Title: PC 46:10

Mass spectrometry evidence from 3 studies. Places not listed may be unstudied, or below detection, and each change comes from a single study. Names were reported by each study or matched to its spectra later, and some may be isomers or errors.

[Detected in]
- basal ganglia (Mus musculus)  2 studies
- cerebellum (Mus musculus)  2 studies
- cerebral cortex (Mus musculus)  2 studies
- hippocampus (Mus musculus)  2 studies
- hypothalamus (Mus musculus)  2 studies
- medulla (Mus musculus)  2 studies
- midbrain (Mus musculus)  2 studies
- olfactory bulb (Mus musculus)  2 studies
- pons (Mus musculus)  2 studies
- thalamus (Mus musculus)  2 studies
- BT-549 cells (Homo sapiens)  1 study

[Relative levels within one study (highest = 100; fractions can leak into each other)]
- Mus musculus: olfactory bulb 100, basal ganglia 51, cerebellum 49, medulla 49, down to midbrain 32

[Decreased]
- human BT-549 breast cancer cells | eleostearic acid (25 µM, 8 h) vs vehicle, both with non-targeting siRNA | 1.8× (n=3)
- human BT-549 breast cancer cells | eleostearic acid (25 µM, 8 h) vs vehicle, both with ACSL1 siRNA | 1.8× (n=3)